Title: Equus caballus PLAA (Phospholipase A2 activating protein)

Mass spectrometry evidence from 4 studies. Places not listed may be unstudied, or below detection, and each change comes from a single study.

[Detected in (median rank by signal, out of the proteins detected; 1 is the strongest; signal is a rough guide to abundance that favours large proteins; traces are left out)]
- right atrium	#1100 of 4800 (1 study)
- left ventricle	#1100 of 4500 (1 study)
- right ventricle	#1100 of 4600 (1 study)
- myofibroblasts	#1200 of 3200 (1 study)
- left atrium	#1400 of 3500 (2 studies, 1100 to 1700)
- superficial digital flexor tendon	#1900 of 4600 (1 study)
- common digital extensor tendon	#1900 of 3800 (1 study)
- deep digital flexor tendon	#2300 of 3900 (1 study)